## GLO2, hydroxyacylglutathione hydrolase, Candida albicans

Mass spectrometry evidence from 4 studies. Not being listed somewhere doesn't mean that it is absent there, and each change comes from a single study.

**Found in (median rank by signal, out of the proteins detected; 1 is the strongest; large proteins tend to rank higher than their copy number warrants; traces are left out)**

• cultured cells [rank 820 of 3600 (3 studies, 770 to 1800)]
• bone marrow-derived macrophages (Mus musculus with Candida albicans) [rank 6400 of 9300 (1 study)]

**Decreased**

• Candida albicans SC5314 cells; Spider medium vs YNB minimal medium: 2× (n=4)